**Protein abundance in flash-frozen Klebsiella pneumoniae clinical isolate KC89 cells grown in LB (1 to 411 of 1235)**

A second multi-drug resistant clinical isolate of Klebsiella pneumoniae was grown in LB broth to late exponential or early stationary phase. Pellets were flash-frozen, bead-beaten and extracted in a urea, thiourea and detergent buffer for label-free shotgun proteomics. Identification used the reference proteome of another K. pneumoniae strain.

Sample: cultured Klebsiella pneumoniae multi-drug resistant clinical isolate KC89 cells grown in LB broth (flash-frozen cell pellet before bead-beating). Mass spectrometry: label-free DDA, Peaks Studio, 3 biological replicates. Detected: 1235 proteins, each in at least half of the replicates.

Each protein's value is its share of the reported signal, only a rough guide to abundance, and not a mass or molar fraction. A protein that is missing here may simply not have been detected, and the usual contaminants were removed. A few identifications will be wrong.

| rank | gene name | description | amount (%) |
| --- | --- | --- | --- |
| 1 | tuf | Elongation factor Tu | 8.5 |
| 2 | fusA | Elongation factor G | 3.6 |
| 3 | ompA | Outer membrane protein A | 2.6 |
| 4 | KPHS_18180 | 30S ribosomal protein S1 | 2.6 |
| 5 | rpsB | Small ribosomal subunit protein uS2 | 1.6 |
| 6 | KPHS_08380 | Pyruvate dehydrogenase E1 component | 1.5 |
| 7 | eno | Enolase | 1.4 |
| 8 | rplE | Large ribosomal subunit protein uL5 | 1.4 |
| 9 | groEL | Chaperonin GroEL | 1.3 |
| 10 | KPHS_18110 | Formate acetyltransferase | 1.3 |
| 11 | KPHS_20800 | Glyceraldehyde-3-phosphate dehydrogenase | 1.3 |
| 12 | rpsF | Small ribosomal subunit protein bS6 | 1.1 |
| 13 | rpoB | DNA-directed RNA polymerase subunit beta | 1.1 |
| 14 | atpD | ATP synthase subunit beta | 1 |
| 15 | KPHS_31950 | Aldehyde-alcohol dehydrogenase | 1 |
| 16 | tsf | Elongation factor Ts | 1 |
| 17 | dnaK | Chaperone protein DnaK | 0.99 |
| 18 | rplI | Large ribosomal subunit protein bL9 | 0.96 |
| 19 | rplF | Large ribosomal subunit protein uL6 | 0.89 |
| 20 | rpsE | Small ribosomal subunit protein uS5 | 0.87 |
| 21 | KPHS_14950 | Cold shock-like protein cspE | 0.85 |
| 22 | KPHS_08400 | Dihydrolipoyl dehydrogenase | 0.85 |
| 23 | KPHS_49390 | Alpha-1,4 glucan phosphorylase | 0.85 |
| 24 | tig | Trigger factor | 0.84 |
| 25 | KPHS_13090 | lysine decarboxylase | 0.84 |
| 26 | rpoC | DNA-directed RNA polymerase subunit beta' | 0.83 |
| 27 | atpA | ATP synthase subunit alpha | 0.8 |
| 28 | rplA | Large ribosomal subunit protein uL1 | 0.77 |
| 29 | KPHS_08390 | Acetyltransferase component of pyruvate dehydrogenase complex | 0.75 |
| 30 | rpoA | DNA-directed RNA polymerase subunit alpha | 0.75 |
| 31 | rplM | Large ribosomal subunit protein uL13 | 0.74 |
| 32 | rplJ | Large ribosomal subunit protein uL10 | 0.73 |
| 33 | rplL | Large ribosomal subunit protein bL12 | 0.63 |
| 34 | KPHS_20210 | Isocitrate dehydrogenase | 0.62 |
| 35 | ndk | Nucleoside diphosphate kinase | 0.59 |
| 36 | KPHS_02190 | DNA-binding protein HU-alpha | 0.58 |
| 37 | rpsJ | Small ribosomal subunit protein uS10 | 0.57 |
| 38 | pgk | Phosphoglycerate kinase | 0.57 |
| 39 | ackA | Acetate kinase | 0.55 |
| 40 | rplD | Large ribosomal subunit protein uL4 | 0.54 |
| 41 | grcA | Autonomous glycyl radical cofactor | 0.53 |
| 42 | KPHS_44200 | Fructose-bisphosphate aldolase | 0.49 |
| 43 | rpsH | Small ribosomal subunit protein uS8 | 0.48 |
| 44 | rplV | Large ribosomal subunit protein uL22 | 0.46 |
| 45 | KPHS_44230 | Transketolase | 0.45 |
| 46 | rpsP | Small ribosomal subunit protein bS16 | 0.45 |
| 47 | rpmC | Large ribosomal subunit protein uL29 | 0.44 |
| 48 | infB | Translation initiation factor IF-2 | 0.43 |
| 49 | lpp | Major outer membrane lipoprotein Lpp | 0.41 |
| 50 | pnp | Polyribonucleotide nucleotidyltransferase | 0.41 |
| 51 | sucC | Succinate--CoA ligase | 0.4 |
| 52 | KPHS_08450 | Aconitate hydratase B | 0.4 |
| 53 | KPHS_15700 | Dihydrolipoyllysine-residue succinyltransferase component of 2-oxoglutarate dehydrogenase complex | 0.4 |
| 54 | KPHS_31180 | Pyruvate kinase | 0.39 |
| 55 | KPHS_15690 | 2-oxoglutarate dehydrogenase E1 component | 0.38 |
| 56 | rpsO | Small ribosomal subunit protein uS15 | 0.37 |
| 57 | tal | Transaldolase | 0.36 |
| 58 | rplS | Large ribosomal subunit protein bL19 | 0.36 |
| 59 | rpsG | Small ribosomal subunit protein uS7 | 0.35 |
| 60 | rplY | Large ribosomal subunit protein bL25 | 0.35 |
| 61 | KPHS_10930 | Alkyl hydroperoxide reductase protein C22 | 0.34 |
| 62 | ppa | Inorganic pyrophosphatase | 0.34 |
| 63 | bipA | Large ribosomal subunit assembly factor BipA | 0.34 |
| 64 | KPHS_35590 | 6-phosphogluconate dehydrogenase, decarboxylating | 0.33 |
| 65 | KPHS_39890 | Sigma-54 modulation protein | 0.32 |
| 66 | KPHS_37550 | Phosphate acetyltransferase | 0.32 |
| 67 | KPHS_33540 | Cold shock-like protein cspC | 0.31 |
| 68 | htpG | Chaperone protein HtpG | 0.31 |
| 69 | KPHS_14880 | Alkyl hydroperoxide reductase C | 0.31 |
| 70 | rpsQ | Small ribosomal subunit protein uS17 | 0.3 |
| 71 | KPHS_38310 | Phosphoenolpyruvate-protein phosphotransferase | 0.29 |
| 72 | KPHS_21940 | Enoyl-[acyl-carrier-protein] reductase | 0.29 |
| 73 | rplK | Large ribosomal subunit protein uL11 | 0.29 |
| 74 | gpmA | 2,3-bisphosphoglycerate-dependent phosphoglycerate mutase | 0.29 |
| 75 | alaS | Alanine--tRNA ligase | 0.29 |
| 76 | acpP | Acyl carrier protein | 0.28 |
| 77 | pgi | Glucose-6-phosphate isomerase | 0.28 |
| 78 | valS | Valine--tRNA ligase | 0.27 |
| 79 | rplO | Large ribosomal subunit protein uL15 | 0.26 |
| 80 | KPHS_49440 | Glycerol-3-phosphate dehydrogenase | 0.25 |
| 81 | tpiA | Triosephosphate isomerase | 0.25 |
| 82 | KPHS_38300 | Phosphocarrier protein HPr | 0.25 |
| 83 | thrS | Threonine--tRNA ligase | 0.24 |
| 84 | guaA | GMP synthase [glutamine-hydrolyzing] | 0.24 |
| 85 | zapB | Cell division protein ZapB | 0.23 |
| 86 | KPHS_48690 | Large ribosomal subunit protein uL3 | 0.23 |
| 87 | sucD | Succinate--CoA ligase | 0.23 |
| 88 | ettA | Energy-dependent translational throttle protein EttA | 0.23 |
| 89 | iscS | Cysteine desulfurase IscS | 0.23 |
| 90 | rpsD | Small ribosomal subunit protein uS4 | 0.23 |
| 91 | rpsM | Small ribosomal subunit protein uS13 | 0.23 |
| 92 | rho | Transcription termination factor Rho | 0.23 |
| 93 | KPHS_37010 | OmpK36 porin | 0.23 |
| 94 | nusA | Transcription termination/antitermination protein NusA | 0.22 |
| 95 | KPHS_50780 | Major cold shock protein | 0.22 |
| 96 | KPHS_15660 | Succinate dehydrogenase flavoprotein subunit | 0.22 |
| 97 | KPHS_47970 | Biotin carboxylase | 0.21 |
| 98 | KPHS_38320 | PTS system glucose-specific EIIA component | 0.21 |
| 99 | rne | Ribonuclease E | 0.21 |
| 100 | KPHS_11030 | Nucleoside-specific channel-forming protein Tsx | 0.2 |
| 101 | deoD | Purine nucleoside phosphorylase DeoD-type | 0.2 |
| 102 | KPHS_12300 | Peptidyl-prolyl cis-trans isomerase | 0.2 |
| 103 | KPHS_09750 | Cytosol non-specific dipeptidase | 0.19 |
| 104 | arnA | Bifunctional polymyxin resistance protein ArnA | 0.19 |
| 105 | KPHS_00840 | 50S ribosomal protein L31 | 0.19 |
| 106 | KPHS_32090 | nitrate reductase (quinone) | 0.19 |
| 107 | pyrG | CTP synthase | 0.19 |
| 108 | KPHS_04980 | Alpha,alpha-phosphotrehalase | 0.19 |
| 109 | purA | Adenylosuccinate synthetase | 0.18 |
| 110 | KPHS_27560 | Diaminobutyrate--2-oxoglutarate aminotransferase | 0.18 |
| 111 | KPHS_29580 | Outer membrane lipoprotein | 0.18 |
| 112 | gltX | Glutamate--tRNA ligase | 0.18 |
| 113 | KPHS_33900 | Pyruvate kinase | 0.18 |
| 114 | KPHS_37820 | 3-oxoacyl-[acyl-carrier-protein] synthase 1 | 0.18 |
| 115 | tpx | Thiol peroxidase | 0.18 |
| 116 | serS | Serine--tRNA ligase | 0.18 |
| 117 | lon | Lon protease | 0.18 |
| 118 | KPHS_19700 | 3-oxoacyl-[acyl-carrier-protein] reductase | 0.18 |
| 119 | rpmF | Large ribosomal subunit protein bL32 | 0.18 |
| 120 | pheT | Phenylalanine--tRNA ligase beta subunit | 0.18 |
| 121 | proS | Proline--tRNA ligase | 0.18 |
| 122 | rplR | Large ribosomal subunit protein uL18 | 0.17 |
| 123 | KPHS_00690 | Superoxide dismutase | 0.17 |
| 124 | leuS | Leucine--tRNA ligase | 0.17 |
| 125 | atpF | ATP synthase subunit b | 0.17 |
| 126 | rpsS | Small ribosomal subunit protein uS19 | 0.17 |
| 127 | KPHS_02590 | Maltose/maltodextrin transporter ATP-binding protein | 0.17 |
| 128 | KPHS_06190 | Porin | 0.17 |
| 129 | metK | S-adenosylmethionine synthase | 0.17 |
| 130 | pfkA | ATP-dependent 6-phosphofructokinase | 0.17 |
| 131 | KPHS_02580 | Maltodextrin-binding protein | 0.17 |
| 132 | gyrB | DNA gyrase subunit B | 0.17 |
| 133 | glmS | Glutamine--fructose-6-phosphate aminotransferase [isomerizing] | 0.17 |
| 134 | glyS | Glycine--tRNA ligase beta subunit | 0.17 |
| 135 | secA | Protein translocase subunit SecA | 0.16 |
| 136 | ileS | Isoleucine--tRNA ligase | 0.16 |
| 137 | aspS | Aspartate--tRNA ligase | 0.16 |
| 138 | gpmI | 2,3-bisphosphoglycerate-independent phosphoglycerate mutase | 0.16 |
| 139 | KPHS_15440 | Phosphoglucomutase | 0.16 |
| 140 | KPHS_31990 | UTP--glucose-1-phosphate uridylyltransferase | 0.15 |
| 141 | prs | Ribose-phosphate pyrophosphokinase | 0.15 |
| 142 | polA | DNA polymerase I | 0.15 |
| 143 | KPHS_31980 | DNA-binding protein | 0.15 |
| 144 | deoB | Phosphopentomutase | 0.14 |
| 145 | KPHS_48940 | Catabolite activator protein | 0.14 |
| 146 | upp | Uracil phosphoribosyltransferase | 0.14 |
| 147 | deaD | ATP-dependent RNA helicase DeaD | 0.14 |
| 148 | KPHS_18390 | Asparagine--tRNA ligase | 0.14 |
| 149 | ftsZ | Cell division protein FtsZ | 0.14 |
| 150 | KPHS_37400 | NADH-quinone oxidoreductase | 0.14 |
| 151 | frr | Ribosome-recycling factor | 0.14 |
| 152 | KPHS_47680 | Stringent starvation protein A | 0.14 |
| 153 | KPHS_19720 | 3-oxoacyl-[acyl-carrier-protein] synthase 2 | 0.14 |
| 154 | kdsA | 2-dehydro-3-deoxyphosphooctonate aldolase | 0.13 |
| 155 | rpmD | Large ribosomal subunit protein uL30 | 0.13 |
| 156 | infA | Translation initiation factor IF-1 | 0.13 |
| 157 | KPHS_29760 | Superoxide dismutase | 0.13 |
| 158 | KPHS_49380 | 4-alpha-glucanotransferase | 0.13 |
| 159 | KPHS_49040 | Nitrite reductase large subunit | 0.13 |
| 160 | KPHS_00270 | Glutamine synthetase | 0.13 |
| 161 | groES | Co-chaperonin GroES | 0.12 |
| 162 | KPHS_37080 | Ribonucleoside-diphosphate reductase | 0.12 |
| 163 | pheS | Phenylalanine--tRNA ligase alpha subunit | 0.12 |
| 164 | rpsC | Small ribosomal subunit protein uS3 | 0.12 |
| 165 | fis | DNA-binding protein Fis | 0.12 |
| 166 | KPHS_15390 | Flavodoxin | 0.12 |
| 167 | KPHS_27280 | 3-oxoacyl-[acyl-carrier-protein] synthase 2 | 0.12 |
| 168 | hslU | ATP-dependent protease ATPase subunit HslU | 0.12 |
| 169 | tolB | Tol-Pal system protein TolB | 0.12 |
| 170 | adk | Adenylate kinase | 0.12 |
| 171 | dapD | 2,3,4,5-tetrahydropyridine-2,6-dicarboxylate N-succinyltransferase | 0.12 |
| 172 | atpH | ATP synthase subunit delta | 0.12 |
| 173 | KPHS_51400 | Large ribosomal subunit protein bL28 | 0.11 |
| 174 | KPHS_03740 | Aspartate ammonia-lyase | 0.11 |
| 175 | KPHS_09250 | Chaperone protein Skp | 0.11 |
| 176 | rplN | Large ribosomal subunit protein uL14 | 0.11 |
| 177 | glnS | Glutamine--tRNA ligase | 0.11 |
| 178 | metG | Methionine--tRNA ligase | 0.11 |
| 179 | atpG | ATP synthase gamma chain | 0.11 |
| 180 | KPHS_48840 | Peptidyl-prolyl cis-trans isomerase | 0.11 |
| 181 | fabZ | 3-hydroxyacyl-[acyl-carrier-protein] dehydratase FabZ | 0.11 |
| 182 | rplQ | Large ribosomal subunit protein bL17 | 0.11 |
| 183 | lamB | Maltoporin | 0.11 |
| 184 | KPHS_39360 | Inositol-1-monophosphatase | 0.11 |
| 185 | glyA | Serine hydroxymethyltransferase | 0.11 |
| 186 | KPHS_07090 | Aerobic respiration control protein ArcA | 0.1 |
| 187 | rplX | Large ribosomal subunit protein uL24 | 0.1 |
| 188 | ribH | 6,7-dimethyl-8-ribityllumazine synthase | 0.1 |
| 189 | KPHS_19690 | Malonyl CoA-acyl carrier protein transacylase | 0.1 |
| 190 | lysS | Lysine--tRNA ligase | 0.1 |
| 191 | lepA | Elongation factor 4 | 0.1 |
| 192 | fbp | Fructose-1,6-bisphosphatase class 1 | 0.1 |
| 193 | mreB | Cell shape-determining protein MreB | 0.1 |
| 194 | KPHS_15630 | Citrate synthase | 0.1 |
| 195 | mdoG | Glucans biosynthesis protein G | 0.1 |
| 196 | KPHS_01720 | Uridine phosphorylase | 0.1 |
| 197 | KPHS_48820 | Peptidyl-prolyl cis-trans isomerase | 0.095 |
| 198 | gpt | Xanthine-guanine phosphoribosyltransferase | 0.095 |
| 199 | clpP | ATP-dependent Clp protease proteolytic subunit | 0.093 |
| 200 | accA | Acetyl-coenzyme A carboxylase carboxyl transferase subunit alpha | 0.091 |
| 201 | rpoZ | DNA-directed RNA polymerase subunit omega | 0.091 |
| 202 | kbl | 2-amino-3-ketobutyrate coenzyme A ligase | 0.09 |
| 203 | KPHS_39090 | Inosine-5'-monophosphate dehydrogenase | 0.088 |
| 204 | KPHS_31710 | Translation initiation factor IF-3 | 0.086 |
| 205 | KPHS_35540 | UDP-glucose 6-dehydrogenase | 0.086 |
| 206 | atpC | ATP synthase epsilon chain | 0.085 |
| 207 | dps | DNA protection during starvation protein | 0.084 |
| 208 | nuoC | NADH-quinone oxidoreductase subunit C/D | 0.083 |
| 209 | nusG | Transcription termination/antitermination protein NusG | 0.083 |
| 210 | trpS | Tryptophan--tRNA ligase | 0.083 |
| 211 | KPHS_37410 | NADH-quinone oxidoreductase subunit F | 0.081 |
| 212 | KPHS_50180 | oligopeptidase A | 0.081 |
| 213 | pepQ | Xaa-Pro dipeptidase | 0.08 |
| 214 | rapA | RNA polymerase-associated protein RapA | 0.08 |
| 215 | KPHS_38860 | thioredoxin-dependent peroxiredoxin | 0.08 |
| 216 | gyrA | DNA gyrase subunit A | 0.079 |
| 217 | tyrS | Tyrosine--tRNA ligase | 0.079 |
| 218 | pepB | Peptidase B | 0.079 |
| 219 | KPHS_35250 | UPF0265 protein KPHS_35250 | 0.078 |
| 220 | efp | Elongation factor P | 0.078 |
| 221 | KPHS_48460 | Small ribosomal subunit protein uS11 | 0.078 |
| 222 | hisS | Histidine--tRNA ligase | 0.077 |
| 223 | rhlB | ATP-dependent RNA helicase RhlB | 0.077 |
| 224 | map | Methionine aminopeptidase | 0.077 |
| 225 | argS | Arginine--tRNA ligase | 0.077 |
| 226 | ychF | Ribosome-binding ATPase YchF | 0.076 |
| 227 | KPHS_15030 | serine-type D-Ala-D-Ala carboxypeptidase | 0.076 |
| 228 | KPHS_15950 | UDP-glucose 4-epimerase | 0.075 |
| 229 | glpK | Glycerol kinase | 0.075 |
| 230 | rpmA | Large ribosomal subunit protein bL27 | 0.075 |
| 231 | KPHS_40930 | S-ribosylhomocysteine lyase | 0.075 |
| 232 | KPHS_27570 | 8-amino-7-oxononanoate synthase | 0.075 |
| 233 | hldD | ADP-L-glycero-D-manno-heptose-6-epimerase | 0.074 |
| 234 | KPHS_15680 | Succinate dehydrogenase iron-sulfur subunit | 0.073 |
| 235 | KPHS_32080 | nitrate reductase (quinone) | 0.073 |
| 236 | KPHS_45760 | Outer membrane protein TolC | 0.073 |
| 237 | cysS | Cysteine--tRNA ligase | 0.072 |
| 238 | KPHS_50150 | Universal stress protein | 0.072 |
| 239 | clpX | ATP-dependent Clp protease ATP-binding subunit ClpX | 0.072 |
| 240 | ftsH | ATP-dependent zinc metalloprotease FtsH | 0.071 |
| 241 | rplP | Large ribosomal subunit protein uL16 | 0.071 |
| 242 | KPHS_38440 | Dyp-type peroxidase | 0.071 |
| 243 | rimO | Ribosomal protein uS12 methylthiotransferase RimO | 0.071 |
| 244 | KPHS_18360 | Aminotransferase | 0.07 |
| 245 | rnr | Ribonuclease R | 0.07 |
| 246 | KPHS_23450 | Oxidoreductase | 0.07 |
| 247 | KPHS_01110 | UPF0438 protein YifE | 0.07 |
| 248 | greA | Transcription elongation factor GreA | 0.069 |
| 249 | clpB | Chaperone protein ClpB | 0.068 |
| 250 | speA | Biosynthetic arginine decarboxylase | 0.068 |
| 251 | KPHS_52580 | Maltose-6'-phosphate glucosidase | 0.067 |
| 252 | KPHS_35740 | UTP--glucose-1-phosphate uridylyltransferase | 0.067 |
| 253 | gcvP | Glycine dehydrogenase (decarboxylating) | 0.065 |
| 254 | accD | Acetyl-coenzyme A carboxylase carboxyl transferase subunit beta | 0.065 |
| 255 | KPHS_16760 | Outer membrane protein X | 0.064 |
| 256 | zwf | Glucose-6-phosphate 1-dehydrogenase | 0.064 |
| 257 | KPHS_04450 | Peptidyl-prolyl cis-trans isomerase | 0.064 |
| 258 | rpsU | Small ribosomal subunit protein bS21 | 0.064 |
| 259 | speB | Agmatinase | 0.063 |
| 260 | lipA | Lipoyl synthase | 0.063 |
| 261 | rpoD | RNA polymerase sigma factor RpoD | 0.063 |
| 262 | KPHS_11190 | UPF0234 protein KPHS_11190 | 0.063 |
| 263 | rpmG | Large ribosomal subunit protein bL33 | 0.063 |
| 264 | proQ | RNA chaperone ProQ | 0.063 |
| 265 | KPHS_39080 | Inositol-5-monophosphate dehydrogenase | 0.062 |
| 266 | murA | UDP-N-acetylglucosamine 1-carboxyvinyltransferase | 0.062 |
| 267 | dksA | RNA polymerase-binding transcription factor DksA | 0.062 |
| 268 | ffh | Signal recognition particle protein | 0.062 |
| 269 | bamA | Outer membrane protein assembly factor BamA | 0.061 |
| 270 | dcrB | Inner membrane lipoprotein DcrB | 0.061 |
| 271 | surA | Chaperone SurA | 0.061 |
| 272 | glyQ | Glycine--tRNA ligase alpha subunit | 0.061 |
| 273 | miaB | tRNA-2-methylthio-N(6)-dimethylallyladenosine synthase | 0.06 |
| 274 | dapA | 4-hydroxy-tetrahydrodipicolinate synthase | 0.06 |
| 275 | KPHS_08580 | Glucose dehydrogenase | 0.059 |
| 276 | KPHS_37090 | Ribonucleoside-diphosphate reductase 1 subunit beta | 0.058 |
| 277 | KPHS_33470 | PTS system mannose-specific EIIAB component | 0.058 |
| 278 | recA | Protein RecA | 0.058 |
| 279 | KPHS_18480 | Aminopeptidase N | 0.057 |
| 280 | KPHS_39760 | Methyltransferase | 0.057 |
| 281 | fabH | Beta-ketoacyl-[acyl-carrier-protein] synthase III | 0.057 |
| 282 | KPHS_47720 | Z-ring associated protein G | 0.057 |
| 283 | KPHS_29950 | Carbonic anhydrase | 0.056 |
| 284 | KPHS_44640 | Probable Fe(2+)-trafficking protein | 0.056 |
| 285 | KPHS_32980 | formate C-acetyltransferase | 0.056 |
| 286 | KPHS_10820 | Maltodextrin glucosidase | 0.055 |
| 287 | tdh | L-threonine 3-dehydrogenase | 0.055 |
| 288 | KPHS_11890 | Acridine efflux pump | 0.054 |
| 289 | rpsR | Small ribosomal subunit protein bS18 | 0.053 |
| 290 | bamC | Outer membrane protein assembly factor BamC | 0.053 |
| 291 | KPHS_11450 | Periplasmic chaperone PpiD | 0.053 |
| 292 | sthA | Soluble pyridine nucleotide transhydrogenase | 0.052 |
| 293 | KPHS_20160 | Adenylosuccinate lyase | 0.052 |
| 294 | bamB | Outer membrane protein assembly factor BamB | 0.051 |
| 295 | grpE | Protein GrpE | 0.05 |
| 296 | KPHS_24190 | Mannose-6-phosphate isomerase | 0.05 |
| 297 | KPHS_44160 | Oxidative stress defense protein | 0.05 |
| 298 | hemL | Glutamate-1-semialdehyde 2,1-aminomutase | 0.05 |
| 299 | KPHS_19240 | Iron uptake system component EfeO | 0.05 |
| 300 | KPHS_08600 | Hypoxanthine phosphoribosyltransferase | 0.049 |
| 301 | KPHS_24290 | YdgH/BhsA/McbA-like domain-containing protein | 0.047 |
| 302 | pyrH | Uridylate kinase | 0.047 |
| 303 | purL | Phosphoribosylformylglycinamidine synthase | 0.047 |
| 304 | arnB | UDP-4-amino-4-deoxy-L-arabinose--oxoglutarate aminotransferase | 0.047 |
| 305 | purU | Formyltetrahydrofolate deformylase | 0.047 |
| 306 | KPHS_11340 | Ubiquinol oxidase subunit 2 | 0.047 |
| 307 | KPHS_16830 | L,D-TPase catalytic domain-containing protein | 0.046 |
| 308 | KPHS_50210 | Glutathione reductase | 0.046 |
| 309 | KPHS_47960 | Biotin carboxyl carrier protein of acetyl-CoA carboxylase | 0.046 |
| 310 | glmM | Phosphoglucosamine mutase | 0.045 |
| 311 | mukB | Chromosome partition protein MukB | 0.045 |
| 312 | KPHS_49290 | S1 motif domain-containing protein | 0.045 |
| 313 | pepA | Probable cytosol aminopeptidase | 0.045 |
| 314 | KPHS_14890 | Alkyl hydroperoxide reductase subunit F | 0.044 |
| 315 | secB | Protein-export protein SecB | 0.044 |
| 316 | KPHS_20130 | Response regulator in two-component regulatory system with PhoQ | 0.044 |
| 317 | KPHS_33320 | Septum site-determining protein MinD | 0.044 |
| 318 | ppc | Phosphoenolpyruvate carboxylase | 0.044 |
| 319 | KPHS_19850 | Respiratory NADH dehydrogenase | 0.044 |
| 320 | KPHS_36690 | Elongation factor P-like protein | 0.043 |
| 321 | era | GTPase Era | 0.043 |
| 322 | rpsN | Small ribosomal subunit protein uS14 | 0.043 |
| 323 | mpl | UDP-N-acetylmuramate--L-alanyl-gamma-D-glutamyl-meso-2,6-diaminoheptandioate ligase | 0.043 |
| 324 | KPHS_13850 | Oxygen-insensitive NAD(P)H nitroreductase | 0.043 |
| 325 | KPHS_28230 | alcohol dehydrogenase | 0.043 |
| 326 | KPHS_50940 | Maltohexaose-producing amylase | 0.042 |
| 327 | pckA | Phosphoenolpyruvate carboxykinase (ATP) | 0.042 |
| 328 | KPHS_29300 | S-(hydroxymethyl)glutathione dehydrogenase | 0.041 |
| 329 | prfC | Peptide chain release factor 3 | 0.041 |
| 330 | KPHS_51150 | Phosphatase | 0.041 |
| 331 | KPHS_51140 | Glutaredoxin | 0.04 |
| 332 | aroK | Shikimate kinase 1 | 0.04 |
| 333 | KPHS_35510 | Uridine diphosphate galacturonate 4-epimerase | 0.04 |
| 334 | fabA | 3-hydroxydecanoyl-[acyl-carrier-protein] dehydratase | 0.04 |
| 335 | srmB | ATP-dependent RNA helicase SrmB | 0.04 |
| 336 | KPHS_19780 | PTS system glucose-specific EIICB component | 0.04 |
| 337 | seqA | Negative modulator of initiation of replication | 0.04 |
| 338 | KPHS_02610 | Maltose operon periplasmic | 0.039 |
| 339 | thiI | tRNA sulfurtransferase | 0.039 |
| 340 | maeA | NAD-dependent malic enzyme | 0.039 |
| 341 | KPHS_49000 | Peptidyl-prolyl cis-trans isomerase | 0.038 |
| 342 | topA | DNA topoisomerase 1 | 0.038 |
| 343 | rpsI | Small ribosomal subunit protein uS9 | 0.038 |
| 344 | KPHS_39320 | Iron-sulfur cluster assembly scaffold protein IscU | 0.038 |
| 345 | dbpA | ATP-dependent RNA helicase DbpA | 0.037 |
| 346 | carB | Carbamoyl phosphate synthase large chain | 0.037 |
| 347 | rnb | Exoribonuclease 2 | 0.037 |
| 348 | deoC | Deoxyribose-phosphate aldolase | 0.037 |
| 349 | tgt | Queuine tRNA-ribosyltransferase | 0.036 |
| 350 | KPHS_20790 | Putative glucose-6-phosphate 1-epimerase | 0.036 |
| 351 | murE | UDP-N-acetylmuramoyl-L-alanyl-D-glutamate--2,6-diaminopimelate ligase | 0.036 |
| 352 | cdd | Cytidine deaminase | 0.036 |
| 353 | mnmA | tRNA-specific 2-thiouridylase MnmA | 0.036 |
| 354 | KPHS_51550 | K+-transporting ATPase | 0.036 |
| 355 | KPHS_05020 | 2-iminobutanoate/2-iminopropanoate deaminase | 0.035 |
| 356 | KPHS_17980 | Thioredoxin reductase | 0.035 |
| 357 | KPHS_33430 | L-serine dehydratase | 0.035 |
| 358 | hfq | RNA-binding protein Hfq | 0.035 |
| 359 | KPHS_25020 | NADP-dependent 3-hydroxy acid dehydrogenase YdfG | 0.035 |
| 360 | KPHS_35470 | UDP-galactopyranose mutase | 0.034 |
| 361 | pgl | 6-phosphogluconolactonase | 0.034 |
| 362 | hldE | Bifunctional protein HldE | 0.034 |
| 363 | eco | Ecotin | 0.034 |
| 364 | KPHS_33830 | 2-dehydro-3-deoxy-phosphogluconate aldolase | 0.034 |
| 365 | KPHS_33990 | Probable transcriptional regulatory protein KPHS_33990 | 0.034 |
| 366 | KPHS_42150 | Pyrimidine/purine nucleotide 5'-monophosphate nucleosidase | 0.033 |
| 367 | KPHS_33590 | HTH-type transcriptional regulator KdgR | 0.033 |
| 368 | ilvC | Ketol-acid reductoisomerase (NADP(+)) | 0.033 |
| 369 | serC | Phosphoserine aminotransferase | 0.033 |
| 370 | KPHS_17560 | Glutaredoxin 1 | 0.032 |
| 371 | nadE | NH(3)-dependent NAD(+) synthetase | 0.032 |
| 372 | KPHS_31910 | Periplasmic oligopeptide-binding protein OppA | 0.032 |
| 373 | nfuA | Fe/S biogenesis protein NfuA | 0.032 |
| 374 | KPHS_49540 | Gluconokinase | 0.031 |
| 375 | KPHS_35480 | DUF4422 domain-containing protein | 0.031 |
| 376 | ubiG | Ubiquinone biosynthesis O-methyltransferase | 0.031 |
| 377 | KPHS_24180 | DUF945 domain-containing protein | 0.031 |
| 378 | KPHS_07140 | Threonine synthase | 0.031 |
| 379 | KPHS_07290 | Small ribosomal subunit protein bS20 | 0.031 |
| 380 | KPHS_35700 | Surface assembly of capsule | 0.031 |
| 381 | KPHS_50750 | DUF3053 domain-containing protein | 0.03 |
| 382 | KPHS_47500 | Lipopolysaccharide export system ATP-binding protein LptB | 0.03 |
| 383 | pdxB | Erythronate-4-phosphate dehydrogenase | 0.03 |
| 384 | mtnN | 5'-methylthioadenosine/S-adenosylhomocysteine nucleosidase | 0.03 |
| 385 | KPHS_00100 | Ribose import binding protein RbsB | 0.03 |
| 386 | der | GTPase Der | 0.03 |
| 387 | KPHS_16170 | Pectinesterase | 0.03 |
| 388 | KPHS_01290 | Thioredoxin | 0.03 |
| 389 | nusB | Transcription antitermination protein NusB | 0.03 |
| 390 | dnaJ | Chaperone protein DnaJ | 0.03 |
| 391 | hslO | 33 kDa chaperonin | 0.03 |
| 392 | KPHS_04180 | Protein HflK | 0.03 |
| 393 | KPHS_29730 | Glutaredoxin | 0.03 |
| 394 | queA | S-adenosylmethionine:tRNA ribosyltransferase-isomerase | 0.03 |
| 395 | pyrE | Orotate phosphoribosyltransferase | 0.03 |
| 396 | ubiE | Ubiquinone/menaquinone biosynthesis C-methyltransferase UbiE | 0.03 |
| 397 | KPHS_11330 | Cytochrome bo(3) ubiquinol oxidase subunit 1 | 0.03 |
| 398 | nuoB | NADH-quinone oxidoreductase subunit B | 0.029 |
| 399 | ftsY | Signal recognition particle receptor FtsY | 0.029 |
| 400 | KPHS_37110 | glycerophosphodiester phosphodiesterase | 0.029 |
| 401 | plsB | Glycerol-3-phosphate acyltransferase | 0.029 |
| 402 | rsfS | Ribosomal silencing factor RsfS | 0.029 |
| 403 | KPHS_00550 | Alpha-galactosidase | 0.028 |
| 404 | mnmG | tRNA uridine 5-carboxymethylaminomethyl modification enzyme MnmG | 0.028 |
| 405 | KPHS_33620 | Tail-specific protease | 0.028 |
| 406 | KPHS_08990 | Ferrichrome outer membrane transporter | 0.028 |
| 407 | KPHS_00400 | Formate dehydrogenase-O alpha subunit | 0.028 |
| 408 | KPHS_04990 | Trehalose(Maltose)-specific PTS system components IIBC | 0.028 |
| 409 | bamD | Outer membrane protein assembly factor BamD | 0.028 |
| 410 | KPHS_19040 | NAD(P)H dehydrogenase (quinone) | 0.027 |
| 411 | folE | GTP cyclohydrolase 1 | 0.027 |

Elongation factor Tu has the largest share, followed by elongation factor G, the major outer membrane protein OmpA, ribosomal proteins and central carbon metabolism enzymes. Values are percentage shares of the total signal, not absolute amounts.